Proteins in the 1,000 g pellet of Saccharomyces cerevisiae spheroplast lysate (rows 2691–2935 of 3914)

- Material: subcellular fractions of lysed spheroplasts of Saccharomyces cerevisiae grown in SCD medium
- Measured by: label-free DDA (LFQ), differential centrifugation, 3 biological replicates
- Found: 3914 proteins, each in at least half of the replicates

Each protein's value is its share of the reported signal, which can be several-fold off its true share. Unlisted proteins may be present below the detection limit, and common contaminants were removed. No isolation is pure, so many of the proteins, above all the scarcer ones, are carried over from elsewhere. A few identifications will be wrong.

Rank	Symbol	Description	Amount (ppm)	Seen in	Usual location
2691	EMI1	Early meiotic induction protein 1	24	3/3	
2692	SMC2	Structural maintenance of chromosomes protein 2	24	3/3	nucleus and cytoplasm
2693	POM33	Pore membrane protein of 33 kDa	24	3/3	endoplasmic reticulum and nucleus
2694	GNT1	Glucose N-acetyltransferase 1	24	3/3	Golgi and vacuole
2695	GTR1	GTP-binding protein GTR1	24	3/3	vacuole
2696	NUR1	Nuclear rim protein 1	24	3/3	nucleus
2697	TMA64	Translation machinery-associated protein 64	24	3/3	
2698	INO2	Protein INO2	24	3/3	nucleus
2699	LAS17	Proline-rich protein LAS17	24	3/3	
2700	TOF2	Topoisomerase 1-associated factor 2	24	3/3	nucleus
2701	CEX1	Cytoplasmic export protein 1	24	3/3	cytoplasm
2702	PHO2	Regulatory protein PHO2	24	3/3	nucleus
2703	FRE6	Ferric reductase transmembrane component 6	24	3/3	vacuole
2704	GRX4	Monothiol glutaredoxin-4	24	3/3	
2705	NPY1	NAD-capped RNA hydrolase NPY1	24	3/3	peroxisome
2706	RPA14	DNA-directed RNA polymerase I subunit RPA14	24	3/3	nucleus and nucleolus
2707	TPO4	Polyamine transporter 4	24	3/3	cell membrane
2708	INP52	Polyphosphatidylinositol phosphatase INP52	24	3/3	cytoplasm and cytoskeleton
2709	MMS2	Ubiquitin-conjugating enzyme variant MMS2	24	3/3	
2710	DHR2	Probable ATP-dependent RNA helicase DHR2	24	3/3	nucleus and nucleolus
2711	FOB1	DNA replication fork-blocking protein FOB1	23	3/3	nucleus and nucleolus
2712	PTC3	Protein phosphatase 2C homolog 3	23	3/3	cytoplasm and nucleus
2713	BRR2	Pre-mRNA-splicing helicase BRR2	23	3/3	nucleus
2714	APT2	Adenine phosphoribosyltransferase 2	23	2/3	cytoplasm
2715	SIR3	Regulatory protein SIR3	23	3/3	nucleus
2716	PET8	Putative mitochondrial carrier protein PET8	23	3/3	mitochondrion
2717	SCS3	Acyl-coenzyme A diphosphatase SCS3	23	3/3	endoplasmic reticulum
2718	SRB5	Mediator of RNA polymerase II transcription subunit 18	23	3/3	nucleus
2719	SNU114	Pre-mRNA-splicing factor SNU114	23	3/3	nucleus
2720	MVP1	Sorting nexin MVP1	23	3/3	cytoplasm and endosome membrane
2721	ORC5	Origin recognition complex subunit 5	23	3/3	nucleus
2722	ACL4	Assembly chaperone of RPL4	23	3/3	cytoplasm and nucleus
2723	DDP1	Diphosphoinositol polyphosphate phosphohydrolase DDP1	23	3/3	cytoplasm and nucleus
2724	GLO1	Glyoxalase I	23	3/3	
2725	GAB1	GPI transamidase component GAB1	23	3/3	endoplasmic reticulum
2726	YNR048W	Phospholipid-transporting ATPase accessory subunit CRF1	23	3/3	Golgi
2727	BSP1	F-actin capping regulator BSP1	23	3/3	cytoplasm and cytoskeleton
2728	GTR2	GTP-binding protein GTR2	23	3/3	vacuole
2729	KTI12	Protein KTI12	23	3/3	cytoplasm and nucleus
2730	FAD1	Flavin adenine dinucleotide synthase	23	3/3	cytoplasm
2731	YNR066C	Uncharacterized membrane glycoprotein YNR066C	23	3/3	membrane
2732	PBS2	MAP kinase kinase PBS2	23	3/3	cytoplasm
2733	COS6	Protein COS6	23	2/3	membrane
2734	DEG1	tRNA pseudouridine(38/39) synthase	23	3/3	nucleus
2735	SPT23	Protein SPT23	23	3/3	
2736	KTR7	Probable mannosyltransferase KTR7	23	3/3	membrane
2737	COA4	Cytochrome oxidase assembly factor 4	23	3/3	mitochondrion
2738	YPC1	Alkaline ceramidase YPC1	23	3/3	endoplasmic reticulum
2739	KAP120	Importin beta-like protein KAP120	23	3/3	cytoplasm and nucleus
2740	BI2	Cytochrome b mRNA maturase bI2	23	3/3	mitochondrion
2741	PRI2	DNA primase large subunit	23	3/3	
2742	TYR1	Prephenate dehydrogenase [NADP(+)]	23	3/3	
2743	RAD3	General transcription and DNA repair factor IIH helicase subunit XPD/RAD3	23	3/3	nucleus
2744	YIP5	Protein YIP5	23	3/3	membrane
2745	DID4	DOA4-independent degradation protein 4	23	3/3	cytoplasm and endosome membrane
2746	RAF1	Trans-acting factor D	23	3/3	
2747	HIR3	Histone transcription regulator 3	23	3/3	nucleus and chromosome
2748	RPP1	Ribonuclease P/MRP protein subunit RPP1	22	3/3	nucleus
2749	SEC6	Exocyst complex component SEC6	22	3/3	cytoplasm
2750	GEP5	Genetic interactor of prohibitin 5, mitochondrial	22	3/3	mitochondrion
2751	VPS5	Vacuolar protein sorting-associated protein 5	22	3/3	cytoplasm and Golgi
2752	CSE1	Importin alpha re-exporter	22	3/3	cytoplasm and nucleus
2753	CST6	ATF/CREB activator 2	22	3/3	nucleus
2754	COS9	Protein COS9	22	3/3	membrane
2755	TPS2	Trehalose-phosphatase	22	3/3	cytoplasm
2756	GLO4	Hydroxyacylglutathione hydrolase, mitochondrial	22	3/3	mitochondrion
2757	GCN5	Histone acetyltransferase GCN5	22	3/3	nucleus and cytoplasm
2758	IMD2	Inosine-5'-monophosphate dehydrogenase 2	22	3/3	cytoplasm
2759	TAF3	Transcription initiation factor TFIID subunit 3	22	3/3	nucleus
2760	TRS20	Trafficking protein particle complex subunit 20	22	3/3	Golgi and endoplasmic reticulum
2761	TEC1	Ty transcription activator TEC1	22	2/3	nucleus
2762	ALG3	Dol-P-Man:Man(5)GlcNAc(2)-PP-Dol alpha-1,3-mannosyltransferase	22	3/3	endoplasmic reticulum
2763	YDL206W	Putative cation exchanger YDL206W	22	2/3	membrane
2764	SWI1	SWI/SNF chromatin-remodeling complex subunit SWI1	22	3/3	nucleus
2765	SMF1	Manganese transporter SMF1	22	3/3	cell membrane
2766	COG4	Conserved oligomeric Golgi complex subunit 4	22	3/3	Golgi
2767	MSB1	Morphogenesis-related protein MSB1	22	3/3	
2768	PUF2	mRNA-binding protein PUF2	22	3/3	cytoplasm
2769	CPR8	Peptidyl-prolyl cis-trans isomerase CYP8	22	3/3	
2770	LAM5	Membrane-anchored lipid-binding protein LAM5	22	3/3	endoplasmic reticulum
2771	FMN1	Riboflavin kinase	22	3/3	microsome and mitochondrion
2772	SGD1	Suppressor of glycerol defect protein 1	22	3/3	nucleus and nucleolus
2773	SRO77	Lethal(2) giant larvae protein homolog SRO77	22	3/3	
2774	SKI6	Exosome complex component SKI6	22	3/3	cytoplasm and nucleus
2775	NTA1	Protein N-terminal amidase	22	3/3	
2776	APS3	AP-3 complex subunit sigma	22	3/3	Golgi and cytoplasmic vesicle membrane
2777	PDE2	3',5'-cyclic-nucleotide phosphodiesterase 2	22	3/3	
2778	IMH1	Golgin IMH1	22	3/3	cytoplasm and Golgi
2779	SLY41	Uncharacterized transporter SLY41	22	3/3	membrane
2780	CSA1	CDC5 pindle pole body anchor protein 1	22	3/3	nucleus and cytoplasm
2781	SEC5	Exocyst complex component SEC5	22	3/3	
2782	VBA1	Vacuolar basic amino acid transporter 1	22	3/3	vacuole
2783	VMA16	V-type proton ATPase subunit c''	22	3/3	vacuole
2784	HDA2	HDA1 complex subunit 2	22	3/3	nucleus
2785	MOD5	tRNA dimethylallyltransferase	22	3/3	cytoplasm and mitochondrion
2786	MTC2	Maintenance of telomere capping protein 2	22	3/3	
2787	TRR2	Thioredoxin reductase 2, mitochondrial	22	3/3	mitochondrion
2788	MMR1	Mitochondrial MYO2 receptor-related protein 1	22	3/3	bud tip and bud neck
2789	TGL5	Triacylglycerol lipase 5	21	3/3	lipid droplet
2790	SLI1	N-acetyltransferase SLI1	21	3/3	endoplasmic reticulum
2791	RRG7	Required for respiratory growth protein 7, mitochondrial	21	3/3	mitochondrion
2792	FAR10	Factor arrest protein 10	21	3/3	membrane
2793	TEX1	Protein TEX1	21	3/3	nucleus
2794	ADH5	Alcohol dehydrogenase 5	21	3/3	cytoplasm
2795	PCC1	EKC/KEOPS complex subunit PCC1	21	3/3	nucleus and chromosome
2796	SLM3	Mitochondrial tRNA-specific 2-thiouridylase 1	21	3/3	mitochondrion
2797	YOL057W	Probable dipeptidyl peptidase 3	21	3/3	cytoplasm
2798	BUD9	Bud site selection protein 9	21	3/3	cell membrane and bud neck
2799	TOR2	Serine/threonine-protein kinase TOR2	21	3/3	cell membrane and vacuole
2800	MED8	Mediator of RNA polymerase II transcription subunit 8	21	3/3	nucleus
2801	MTG1	Mitochondrial GTPase 1	21	3/3	mitochondrion
2802	FAR7	Factor arrest protein 7	21	3/3	
2803	PFA4	Palmitoyltransferase PFA4	21	3/3	endoplasmic reticulum
2804	MRX9	MIOREX complex component 9	21	3/3	mitochondrion
2805	ZTA1	Probable quinone oxidoreductase	21	3/3	
2806	FEX2/FEX1	Fluoride export protein 2	21	3/3	cell membrane
2807	EXO5	Exonuclease V, mitochondrial	21	3/3	mitochondrion
2808	VPS45	Vacuolar protein sorting-associated protein 45	21	3/3	cytoplasm and vacuole
2809	IES2	Ino eighty subunit 2	21	3/3	nucleus
2810	SGF29	SAGA complex subunit SGF29	21	3/3	nucleus
2811	MIP6	RNA-binding protein MIP6	21	3/3	cytoplasm
2812	SEC15	Exocyst complex component SEC15	21	3/3	cytoplasm and cell membrane
2813	NCE103	Carbonic anhydrase	21	3/3	cytoplasm and nucleus
2814	DUS4	tRNA-dihydrouridine(20a/20b) synthase [NAD(P)+]	21	3/3	
2815	SEN54	tRNA-splicing endonuclease subunit SEN54	21	3/3	nucleus and endomembrane system
2816	COG2	Conserved oligomeric Golgi complex subunit 2	21	3/3	Golgi
2817	UBC9	SUMO-conjugating enzyme UBC9	21	3/3	nucleus
2818	AI1	Putative COX1/OXI3 intron 1 protein	21	3/3	mitochondrion
2819	OTU2	OTU domain-containing protein 2	21	3/3	
2820	TSR2	Pre-rRNA-processing protein TSR2	21	3/3	cytoplasm and nucleus
2821	PET309	Mitochondrial COX1 translation regulator PET309	21	3/3	mitochondrion
2822	IVY1	Protein IVY1	21	3/3	vacuole
2823	SNU71	U1 small nuclear ribonucleoprotein component SNU71	21	3/3	cytoplasm and nucleus
2824	NHX1	Endosomal/prevacuolar sodium/hydrogen exchanger	21	3/3	endosome membrane and prevacuolar compartment membrane
2825	SYC1	Protein SYC1	21	3/3	nucleus
2826	AIM22	Putative lipoate-protein ligase A	21	3/3	
2827	CCE1	Cruciform cutting endonuclease 1, mitochondrial	21	3/3	mitochondrion
2828	TPK2	cAMP-dependent protein kinase type 2	20	3/3	
2829	EGT2	Protein EGT2	20	3/3	secreted and cell wall
2830	AIM11	Altered inheritance of mitochondria protein 11	20	3/3	membrane
2831	TAH1	TPR repeat-containing protein associated with Hsp90	20	3/3	cytoplasm and nucleus
2832	SPT8	SAGA complex subunit SPT8	20	3/3	nucleus
2833	TMA17	Translation machinery-associated protein 17	20	3/3	cytoplasm and nucleus
2834	PRP3	U4/U6 small nuclear ribonucleoprotein PRP3	20	3/3	nucleus
2835	PMU1	Probable phosphoglycerate mutase PMU1	20	3/3	cytoplasm and nucleus
2836	PTI1	Protein PTI1	20	3/3	nucleus
2837	KCC4	Probable serine/threonine-protein kinase KCC4	20	3/3	bud neck
2838	TTI1	TEL2-interacting protein 1	20	2/3	cytoplasm and nucleus
2839	SEC9	Protein transport protein SEC9	20	3/3	
2840	SUS1	SAGA complex subunit SUS1	20	3/3	nucleus and nucleoplasm
2841	YSH1	Endoribonuclease YSH1	20	3/3	nucleus
2842	AIM19	Altered inheritance of mitochondria protein 19, mitochondrial	20	3/3	mitochondrion
2843	RTT107	Regulator of Ty1 transposition protein 107	20	3/3	nucleus
2844	SEC3	Exocyst complex component SEC3	20	3/3	
2845	SWC4	SWR1-complex protein 4	20	3/3	nucleus
2846	NCS2	Cytoplasmic tRNA 2-thiolation protein 2	20	3/3	cytoplasm
2847	CYB2	L-lactate dehydrogenase (cytochrome)	20	3/3	mitochondrion
2848	MNT3	Alpha-1,3-mannosyltransferase MNT3	20	3/3	Golgi
2849	HAP1	Heme-responsive zinc finger transcription factor HAP1	20	3/3	nucleus
2850	TPT1	tRNA 2'-phosphotransferase	20	3/3	
2851	PHO23	Transcriptional regulatory protein PHO23	20	3/3	nucleus
2852	PEX19	Peroxisomal membrane protein import receptor PEX19	20	3/3	cytoplasm and peroxisome
2853	SAP190	SIT4-associating protein SAP190	20	3/3	cytoplasm
2854	VPS24	Vacuolar protein-sorting-associated protein 24	20	3/3	endosome membrane and endomembrane system
2855	TLG2	t-SNARE affecting a late Golgi compartment protein 2	20	3/3	Golgi and endosome membrane
2856	ADE8	Phosphoribosylglycinamide formyltransferase	20	3/3	
2857	KRE28	Outer kinetochore KNL1 complex subunit KRE28	20	3/3	nucleus and chromosome
2858	PTK2	Serine/threonine-protein kinase PTK2/STK2	20	3/3	nucleus and cytoplasm
2859	IMP2	Mitochondrial inner membrane protease subunit 2	20	3/3	mitochondrion
2860	HPC2	Histone promoter control protein 2	20	3/3	nucleus and chromosome
2861	YDR222W	SVF1-like protein YDR222W	20	3/3	cytoplasm
2862	ECM25	Protein ECM25	20	3/3	cytoplasm
2863	IXR1	Intrastrand cross-link recognition protein	20	3/3	nucleus
2864	SPT7	SAGA complex subunit SPT7	20	3/3	nucleus
2865	HIS6	1-(5-phosphoribosyl)-5-[(5-phosphoribosylamino)methylideneamino] imidazole-4-carboxamide isomerase	20	3/3	cytoplasm
2866	ELP4	Elongator complex protein 4	20	3/3	cytoplasm and nucleus
2867	HOF1	Cytokinesis protein 2	20	3/3	cytoplasm and cytoskeleton
2868	YJL193W	Uncharacterized transporter YJL193W	20	3/3	membrane
2869	LAM1	Membrane-anchored lipid-binding protein LAM1	20	3/3	mitochondrion and endoplasmic reticulum
2870	SCS22	Vesicle-associated membrane protein-associated protein SCS22	20	3/3	membrane
2871	CGI121	EKC/KEOPS complex subunit CGI121	20	3/3	nucleus and chromosome
2872	AST2	Protein AST2	20	3/3	
2873	FIP1	Pre-mRNA polyadenylation factor FIP1	20	3/3	nucleus
2874	DMA1	E3 ubiquitin-protein ligase DMA1	20	3/3	cytoplasm
2875	ZRG17	Protein ZRG17	20	3/3	endoplasmic reticulum
2876	ISA1	Iron-sulfur assembly protein 1	20	3/3	mitochondrion
2877	IKI1	Elongator complex protein 5	20	3/3	cytoplasm and nucleus
2878	DDR48	Stress protein DDR48	20	3/3	
2879	YJL133C-A	Uncharacterized protein YJL133C-A	20	3/3	mitochondrion
2880	SSF2	Ribosome biogenesis protein SSF2	20	3/3	nucleus and nucleolus
2881	ALT2	Inactive alanine aminotransferase	19	3/3	cytoplasm and nucleus
2882	FAR11	Factor arrest protein 11	19	3/3	
2883	FAB1	1-phosphatidylinositol 3-phosphate 5-kinase FAB1	19	3/3	vacuole and endosome membrane
2884	IPT1	Inositolphosphotransferase 1	19	3/3	Golgi
2885	YGL114W	Putative oligopeptide transporter YGL114W	19	3/3	membrane
2886	PRP40	Pre-mRNA-processing protein PRP40	19	3/3	nucleus
2887	TVP23	Golgi apparatus membrane protein TVP23	19	3/3	Golgi
2888	AIR1	Protein AIR1	19	3/3	cytoplasm and nucleus
2889	DBF20	Serine/threonine-protein kinase DBF20	19	3/3	
2890	YJR124C	Uncharacterized membrane protein YJR124C	19	3/3	membrane
2891	IST1	Vacuolar protein sorting-associated protein IST1	19	3/3	cytoplasm and endosome
2892	IMP2'	Sugar utilization regulatory protein IMP2	19	3/3	
2893	SSU72	RNA polymerase II subunit A C-terminal domain phosphatase SSU72	19	3/3	nucleus
2894	YHL018W	Putative pterin-4-alpha-carbinolamine dehydratase	19	3/3	
2895	MPH1	ATP-dependent DNA helicase MPH1	19	3/3	nucleus
2896	VPS4	Vacuolar protein sorting-associated protein 4	19	3/3	endosome membrane
2897	PKP1	[Pyruvate dehydrogenase (acetyl-transferring)] kinase 1, mitochondrial	19	3/3	mitochondrion
2898	HAL5	Serine/threonine-protein kinase HAL5	19	3/3	
2899	STE20	Serine/threonine-protein kinase STE20	19	3/3	cytoplasm and nucleus
2900	ATG21	Autophagy-related protein 21	19	3/3	cytoplasm and vacuole
2901	TFC3	Transcription factor tau 138 kDa subunit	19	3/3	nucleus and mitochondrion
2902	BDP1	Transcription factor TFIIIB component B''	19	3/3	nucleus
2903	SMX3	Small nuclear ribonucleoprotein F	19	3/3	nucleus and cytoplasm
2904	MHP1	MAP-homologous protein 1	19	3/3	cytoplasm and cytoskeleton
2905	PPN2	Zinc-dependent endopolyphosphatase	19	3/3	vacuole
2906	IBD2	Protein IBD2	19	3/3	cytoplasm and cytoskeleton
2907	YIL077C	PUP1 protein homolog	19	3/3	mitochondrion
2908	UBX4	UBX domain-containing protein 4	19	3/3	nucleus and cytoplasm
2909	DAM1	DASH complex subunit DAM1	19	3/3	nucleus and cytoplasm
2910	DSF2	Protein DSF2	19	2/3	
2911	YBR241C	Probable metabolite transport protein YBR241C	19	3/3	vacuole
2912	IES4	Ino eighty subunit 4	19	3/3	nucleus
2913	RBA50	RNA polymerase II-associated protein RBA50	19	3/3	cytoplasm
2914	RFU1	Regulator of free ubiquitin chains 1	19	2/3	endosome
2915	UBP13	Ubiquitin carboxyl-terminal hydrolase 13	19	3/3	
2916	DAL81	Transcriptional activator protein DAL81	19	3/3	nucleus
2917	ACF4	Assembly-complementing factor 4	19	3/3	
2918	PRM8/PRM9	Pheromone-regulated membrane protein 8	19	3/3	membrane and endoplasmic reticulum
2919	HUB1	Ubiquitin-like modifier HUB1	19	3/3	
2920	YUR1	Probable mannosyltransferase YUR1	19	3/3	Golgi
2921	FAF1	Protein FAF1	19	3/3	nucleus and nucleolus
2922	CTK1	CTD kinase subunit alpha	19	3/3	nucleus and nucleolus
2923	SRY1	L-threo-3-hydroxyaspartate ammonia-lyase	19	2/3	
2924	TAF7	Transcription initiation factor TFIID subunit 7	19	3/3	nucleus
2925	HRT1	RING-box protein HRT1	19	3/3	cytoplasm and nucleus
2926	SCD5	Protein SCD5	19	3/3	membrane
2927	FAR3	Factor arrest protein 3	19	3/3	endoplasmic reticulum
2928	GFD2	Good for full DBP5 activity protein 2	18	3/3	
2929	CPR4	Peptidyl-prolyl cis-trans isomerase CPR4	18	3/3	membrane
2930	YJL206C	Putative transcriptional regulatory protein YJL206C	18	3/3	nucleus
2931	YCR023C	Major facilitator superfamily domain-containing protein YCR023C	18	3/3	membrane
2932	ELP6	Elongator complex protein 6	18	3/3	cytoplasm and nucleus
2933	UTR4	Enolase-phosphatase E1	18	3/3	cytoplasm and nucleus
2934	YDL180W	Uncharacterized membrane protein YDL180W	18	3/3	vacuole
2935	VMS1	tRNA endonuclease VMS1	18	3/3	cytoplasm and mitochondrion